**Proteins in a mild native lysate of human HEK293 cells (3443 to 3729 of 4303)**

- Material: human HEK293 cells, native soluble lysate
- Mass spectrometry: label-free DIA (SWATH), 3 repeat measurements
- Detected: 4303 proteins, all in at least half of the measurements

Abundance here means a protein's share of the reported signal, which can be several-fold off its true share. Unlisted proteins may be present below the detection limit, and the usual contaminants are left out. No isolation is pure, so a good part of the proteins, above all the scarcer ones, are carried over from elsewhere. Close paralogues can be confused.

rank	symbol	protein id	amount (ppm)	usual location
3443	DCAF8	Q5TAQ9	17	nucleus and cytoplasm
3444	TRMT5	Q32P41	16	mitochondrion and nucleus
3445	SCIN	Q9Y6U3	16	cytoplasm and cytoskeleton
3446	NAGLU	P54802	16	lysosome
3447	PROCR	Q9UNN8	16	membrane
3448	B4GAT1	O43505	16	Golgi
3449	RPP25L	Q8N5L8	16	nucleus
3450	FUT11	Q495W5	16	endoplasmic reticulum
3451	HSD17B11	Q8NBQ5	16	endoplasmic reticulum and lipid droplet
3452	KCTD3	Q9Y597	16	cell membrane
3453	SLC37A4	O43826	16	endoplasmic reticulum
3454	DCTD	P32321	16	
3455	EXOC5	O00471	16	cytoplasm and midbody
3456	CHGA	P10645	16	secreted and cytoplasmic vesicle
3457	KPNA4	O00629	16	cytoplasm and nucleus
3458	DDX41	Q9UJV9	16	nucleus and cytoplasm
3459	MARCHF5	Q9NX47	16	mitochondrion and endoplasmic reticulum
3460	DBR1	Q9UK59	16	nucleus
3461	PAAF1	Q9BRP4	16	
3462	GSTZ1	O43708	16	cytoplasm
3463	DHX40	Q8IX18	16	
3464	NUSAP1	Q9BXS6	16	cytoplasm and nucleus
3465	SELENOP	P49908	16	secreted
3466	PPP6C	O00743	16	mitochondrion and cytoplasm
3467	GAK	O14976	16	cytoplasm and perinuclear region
3468	HOOK1	Q9UJC3	16	cytoplasm and cytoskeleton
3469	ITPK1	Q13572	16	
3470	POLR2D	O15514	16	nucleus
3471	PSMG4	Q5JS54	16	
3472	NOP16	Q9Y3C1	16	nucleus and nucleolus
3473	SUPT16H	Q9Y5B9	16	nucleus and chromosome
3474	CFB	P00751	16	secreted and cell surface
3475	HEATR6	Q6AI08	16	
3476	MCCC1	Q96RQ3	16	mitochondrion
3477	POLD3	Q15054	16	cytoplasm and nucleus
3478	PRKAB1	Q9Y478	16	
3479	PIP4K2A	P48426	16	cell membrane and nucleus
3480	QPCTL	Q9NXS2	16	Golgi
3481	TOR1B	O14657	16	endoplasmic reticulum and nucleus
3482	MZT2B	Q6NZ67	16	cytoplasm and cytoskeleton
3483	SETD7	Q8WTS6	16	nucleus and chromosome
3484	MTRR	Q9UBK8	16	cytoplasm
3485	PPP1R14B	Q96C90	16	cytoplasm
3486	ZFAND6	Q6FIF0	16	cytoplasm
3487	LDAH	Q9H6V9	16	lipid droplet and endoplasmic reticulum
3488	STAG2	Q8N3U4	16	nucleus and chromosome
3489	ZMYM2	Q9UBW7	16	nucleus
3490	MPG	P29372	16	cytoplasm and mitochondrion
3491	MRPL34	Q9BQ48	16	mitochondrion
3492	ADH1C	P00326	16	cytoplasm
3493	GPX4	P36969	15	mitochondrion and cytoplasm
3494	CWC15	Q9P013	15	nucleus
3495	FLYWCH2	Q96CP2	15	
3496	DDB2	Q92466	15	nucleus and chromosome
3497	METTL1	Q9UBP6	15	nucleus
3498	ARHGAP17	Q68EM7	15	membrane and cytoplasm
3499	ITM2B	Q9Y287	15	Golgi and cell membrane
3500	MTFR1L	Q9H019	15	mitochondrion
3501	FOXK1	P85037	15	nucleus and cytoplasm
3502	KIF23	Q02241	15	nucleus and cytoplasm
3503	PPP2R5A	Q15172	15	cytoplasm and nucleus
3504	OS9	Q13438	15	endoplasmic reticulum
3505	MLX	Q9UH92	15	cytoplasm and nucleus
3506	GPATCH4	Q5T3I0	15	
3507	TOX4	O94842	15	nucleus and chromosome
3508	RBM33	Q96EV2	15	nucleus and cytoplasm
3509	PRKCD	Q05655	15	cytoplasm and perinuclear region
3510	SLC33A1	O00400	15	endoplasmic reticulum
3511	PRPF38B	Q5VTL8	15	nucleus
3512	ADAM9	Q13443	15	cell membrane and secreted
3513	NCK1	P16333	15	cytoplasm and endoplasmic reticulum
3514	NDUFB7	P17568	15	mitochondrion
3515	AKAP9	Q99996	15	Golgi and cytoplasm
3516	NUP37	Q8NFH4	15	chromosome and centromere
3517	DOCK1	Q14185	15	cytoplasm and membrane
3518	PI4KA	P42356	15	cytoplasm and cell membrane
3519	TOMM5	Q8N4H5	15	mitochondrion
3520	SNTB2	Q13425	15	membrane and cytoplasmic vesicle
3521	GEMIN8	Q9NWZ8	15	nucleus and gem
3522	SIRT5	Q9NXA8	15	mitochondrion and cytoplasm
3523	MBOAT7	Q96N66	15	endoplasmic reticulum
3524	DYRK2	Q92630	15	cytoplasm and nucleus
3525	TIGAR	Q9NQ88	15	cytoplasm and nucleus
3526	FBXO7	Q9Y3I1	15	cytoplasm and nucleus
3527	NKRF	O15226	15	nucleus and nucleolus
3528	BORCS5	Q969J3	15	lysosome
3529	RPTOR	Q8N122	15	lysosome and cytoplasm
3530	WDFY1	Q8IWB7	15	early endosome
3531	DUS1L	Q6P1R4	15	cytoplasm and nucleus
3532	POLR2J3	Q9H1A7	15	nucleus
3533	PML	P29590	15	nucleus and nucleoplasm
3534	POLRMT	O00411	15	mitochondrion
3535	MT-ND1	P03886	15	mitochondrion
3536	ENPEP	Q07075	15	cell membrane
3537	GPAA1	O43292	15	endoplasmic reticulum
3538	TMEM263	Q8WUH6	15	membrane
3539	CXXC1	Q9P0U4	15	nucleus
3540	TOE1	Q96GM8	15	nucleus and nucleolus
3541	GRWD1	Q9BQ67	15	nucleus and nucleolus
3542	LCMT1	Q9UIC8	15	
3543	HSPA12A	O43301	15	cytoplasm and nucleus
3544	FOXK2	Q01167	15	nucleus and cytoplasm
3545	WDR41	Q9HAD4	15	cytoplasm
3546	GSE1	Q14687	15	
3547	CTDP1	Q9Y5B0	15	nucleus and cytoplasm
3548	D2HGDH	Q8N465	15	mitochondrion
3549	URM1	Q9BTM9	15	cytoplasm
3550	NOP56	O00567	15	nucleus and nucleolus
3551	RETSAT	Q6NUM9	15	endoplasmic reticulum
3552	IGF1R	P08069	14	cell membrane
3553	NACC1	Q96RE7	14	nucleus and cytoplasm
3554	ADGRL2	O95490	14	postsynaptic cell membrane
3555	FN3KRP	Q9HA64	14	
3556	OSBPL6	Q9BZF3	14	cytoplasm and cytosol
3557	CAMSAP2	Q08AD1	14	cytoplasm and cytoskeleton
3558	TFB1M	Q8WVM0	14	mitochondrion
3559	GET4	Q7L5D6	14	cytoplasm and cytosol
3560	PRKAA2	P54646	14	cytoplasm and nucleus
3561	COG2	Q14746	14	Golgi
3562	SERINC1	Q9NRX5	14	endoplasmic reticulum
3563	MORC3	Q14149	14	nucleus and nucleoplasm
3564	CAPN7	Q9Y6W3	14	nucleus
3565	NUP35	Q8NFH5	14	nucleus and nuclear pore complex
3566	NEDD1	Q8NHV4	14	cytoplasm and cytoskeleton
3567	P3H4	Q92791	14	endoplasmic reticulum
3568	PALD1	Q9ULE6	14	cytoplasm and cytosol
3569	NES	P48681	14	
3570	SH3BGRL3	Q9H299	14	cytoplasm and cytosol
3571	ERCC2	P18074	14	nucleus and cytoplasm
3572	MTX3	Q5HYI7	14	mitochondrion
3573	SLC44A2	Q8IWA5	14	cell membrane and mitochondrion
3574	DNAJC21	Q5F1R6	14	cytoplasm and nucleus
3575	KIFC3	Q9BVG8	14	cell junction and adherens junction
3576	PATJ	Q8NI35	14	cell junction and tight junction
3577	MNAT1	P51948	14	nucleus
3578	ABI2	Q9NYB9	14	cytoplasm and nucleus
3579	HRAS	P01112	14	cell membrane and Golgi
3580	KDM4A	O75164	14	nucleus
3581	TPRKB	Q9Y3C4	14	cytoplasm and cytosol
3582	IRF2BPL	Q9H1B7	14	nucleus
3583	CIAO2A	Q9H5X1	14	cytoplasm
3584	TBL1XR1	Q9BZK7	14	nucleus
3585	POLE3	Q9NRF9	14	nucleus
3586	WDR13	Q9H1Z4	14	nucleus
3587	POP1	Q99575	14	nucleus and nucleolus
3588	ZWINT	O95229	14	nucleus and chromosome
3589	PDRG1	Q9NUG6	14	cytoplasm
3590	RRM2B	Q7LG56	14	cytoplasm and nucleus
3591	RING1	Q06587	14	nucleus
3592	ABHD11	Q8NFV4	14	mitochondrion
3593	EMILIN1	Q9Y6C2	14	secreted and extracellular space
3594	GABPB1	Q06547	14	nucleus
3595	LAS1L	Q9Y4W2	14	nucleus and nucleolus
3596	THNSL1	Q8IYQ7	14	
3597	RABIF	P47224	14	
3598	TMEM30A	Q9NV96	14	membrane and cell membrane
3599	GNB1L	Q9BYB4	14	cytoplasm and nucleus
3600	TIA1	P31483	14	nucleus and cytoplasm
3601	ZFYVE16	Q7Z3T8	14	cytoplasm and early endosome membrane
3602	KIAA0319L	Q8IZA0	14	cytoplasmic granule membrane and Golgi
3603	PTCD1	O75127	14	mitochondrion
3604	GLYAT	Q6IB77	14	mitochondrion
3605	KRR1	Q13601	14	nucleus and nucleolus
3606	RALB	P11234	14	cell membrane and midbody
3607	A8MVJ9	A8MVJ9	14	
3608	GLTP	Q9NZD2	14	cytoplasm
3609	ABCC1	P33527	14	cell membrane and basolateral cell membrane
3610	STEAP3	Q658P3	14	endosome membrane
3611	FAM53B	Q14153	14	nucleus
3612	GPX1	P07203	14	cytoplasm and mitochondrion
3613	RMND5A	Q9H871	14	nucleus and nucleoplasm
3614	ISCA2	Q86U28	14	mitochondrion
3615	TERF2	Q15554	14	nucleus and chromosome
3616	TNFRSF10B	O14763	14	membrane
3617	RCOR1	Q9UKL0	14	nucleus
3618	YIPF5	Q969M3	14	endoplasmic reticulum and Golgi
3619	ANAPC2	Q9UJX6	14	
3620	ERH	P84090	14	nucleus
3621	SQOR	Q9Y6N5	14	mitochondrion
3622	PPP2R2D	Q66LE6	14	cytoplasm
3623	SMYD5	Q6GMV2	14	cytoplasm
3624	RNF14	Q9UBS8	14	cytoplasm and nucleus
3625	GNG5	P63218	14	cell membrane
3626	PCYT2	Q99447	14	
3627	TMED8	Q6PL24	14	
3628	SDE2	Q6IQ49	13	nucleus and cytoplasm
3629	RHOB	P62745	13	late endosome membrane and cell membrane
3630	RPS6KA1	Q15418	13	nucleus and cytoplasm
3631	PNO1	Q9NRX1	13	nucleus and nucleolus
3632	ITPR2	Q14571	13	endoplasmic reticulum and cytoplasmic vesicle
3633	NAPRT	Q6XQN6	13	cytoplasm and cytosol
3634	TNXB	P22105	13	secreted and extracellular space
3635	FNTB	P49356	13	
3636	KBTBD11	O94819	13	
3637	SAPCD2	Q86UD0	13	cytoplasm and nucleus
3638	CDC25C	P30307	13	nucleus
3639	WDR91	A4D1P6	13	early endosome membrane and late endosome membrane
3640	SRGAP2	O75044	13	cell membrane and cell projection
3641	RARS2	Q5T160	13	mitochondrion
3642	PDIA5	Q14554	13	endoplasmic reticulum
3643	BCLAF1	Q9NYF8	13	cytoplasm and nucleus
3644	NUP98	P52948	13	nucleus and nuclear pore complex
3645	MEAK7	Q6P9B6	13	membrane and cytoplasm
3646	DERPC	P0CG12	13	nucleus
3647	SHKBP1	Q8TBC3	13	lysosome
3648	VPS33A	Q96AX1	13	cytoplasmic vesicle and late endosome membrane
3649	NCOA2	Q15596	13	nucleus
3650	CC2D1B	Q5T0F9	13	nucleus
3651	VPS13C	Q709C8	13	mitochondrion and lipid droplet
3652	CSNK1A1	P48729	13	cytoplasm and cytoskeleton
3653	REEP6	Q96HR9	13	endoplasmic reticulum and cytoplasmic vesicle
3654	RBM22	Q9NW64	13	nucleus and cytoplasm
3655	EXOSC1	Q9Y3B2	13	nucleus and nucleolus
3656	CAMK2G	Q13555	13	sarcoplasmic reticulum membrane
3657	ZC3H4	Q9UPT8	13	chromosome
3658	SNX17	Q15036	13	cytoplasm and early endosome
3659	SLC25A19	Q9HC21	13	mitochondrion
3660	UBR1	Q8IWV7	13	cytoplasm and cytosol
3661	TBC1D9B	Q66K14	13	membrane
3662	SEL1L	Q9UBV2	13	endoplasmic reticulum
3663	CHAF1B	Q13112	13	nucleus and cytoplasm
3664	RILPL1	Q5EBL4	13	cytoplasm and cytosol
3665	P3H3	Q8IVL6	13	endoplasmic reticulum
3666	ATP6V0A1	Q93050	13	cytoplasmic vesicle and clathrin-coated vesicle membrane
3667	USP22	Q9UPT9	13	nucleus and cytoplasm
3668	TPD52L1	Q16890	13	
3669	COQ3	Q9NZJ6	13	mitochondrion
3670	C8orf82	Q6P1X6	13	
3671	NF1	P21359	13	nucleus and nucleolus
3672	MARS2	Q96GW9	13	mitochondrion
3673	GTF2E1	P29083	13	nucleus
3674	ANLN	Q9NQW6	13	nucleus and cytoplasm
3675	KYNU	Q16719	13	cytoplasm and cytosol
3676	FKBP15	Q5T1M5	13	cytoplasm and cell projection
3677	DUSP12	Q9UNI6	13	nucleus and cytoplasm
3678	NRCAM	Q92823	13	cell membrane and cell projection
3679	STX18	Q9P2W9	13	endoplasmic reticulum and Golgi
3680	TXNL4A	P83876	13	nucleus
3681	TACC1	O75410	13	cytoplasm and nucleus
3682	SLC25A15	Q9Y619	13	mitochondrion
3683	SHPK	Q9UHJ6	13	cytoplasm
3684	CCNT1	O60563	13	nucleus
3685	RPAP1	Q9BWH6	12	nucleus
3686	PTPN2	P17706	12	endoplasmic reticulum and nucleus
3687	MMTAG2	Q9BU76	12	
3688	PTPN6	P29350	12	cytoplasm and nucleus
3689	NRP1	O14786	12	secreted and mitochondrion
3690	GRK3	P35626	12	postsynapse and presynapse
3691	MORF4L1	Q9UBU8	12	nucleus
3692	TRIOBP	Q9H2D6	12	nucleus and cytoplasm
3693	SPG21	Q9NZD8	12	cytoplasm and cytosol
3694	INSL5	Q9Y5Q6	12	secreted
3695	ASF1A	Q9Y294	12	nucleus and chromosome
3696	KCTD5	Q9NXV2	12	cytoplasm and cytosol
3697	AGA	P20933	12	lysosome
3698	TRAF2	Q12933	12	cytoplasm
3699	NEK7	Q8TDX7	12	nucleus and cytoplasm
3700	KDSR	Q06136	12	endoplasmic reticulum
3701	PIK3R4	Q99570	12	late endosome and cytoplasmic vesicle
3702	TRIP11	Q15643	12	Golgi and cytoplasm
3703	TTI1	O43156	12	cytoplasm
3704	XAB2	Q9HCS7	12	nucleus
3705	PRPF38A	Q8NAV1	12	nucleus
3706	BRCC3	P46736	12	nucleus and cytoplasm
3707	COMMD9	Q9P000	12	nucleus and cytoplasmic vesicle
3708	ATAD3C	Q5T2N8	12	
3709	ARPIN	Q7Z6K5	12	cell projection and lamellipodium
3710	WDR33	Q9C0J8	12	nucleus
3711	PGM2L1	Q6PCE3	12	cytoplasm and cytosol
3712	ELMO2	Q96JJ3	12	cytoplasm and cytosol
3713	SELENOO	Q9BVL4	12	mitochondrion
3714	C1orf52	Q8N6N3	12	
3715	MRPL32	Q9BYC8	12	mitochondrion
3716	FCGBP	Q9Y6R7	12	secreted
3717	TRIP12	Q14669	12	nucleus and nucleoplasm
3718	CNOT7	Q9UIV1	12	nucleus and cytoplasm
3719	NKIRAS2	Q9NYR9	12	cytoplasm
3720	SRSF4	Q08170	12	nucleus
3721	WASHC4	Q2M389	12	early endosome
3722	FLOT1	O75955	12	cell membrane and endosome
3723	AKAP8L	Q9ULX6	12	nucleus and pml body
3724	CBL	P22681	12	cytoplasm and cell membrane
3725	CBR4	Q8N4T8	12	mitochondrion
3726	RABGEF1	Q9UJ41	12	cytoplasm and early endosome
3727	ITGA5	P08648	12	cell membrane and cell junction
3728	SRC	P12931	12	cell membrane and mitochondrion
3729	CDC40	O60508	12	nucleus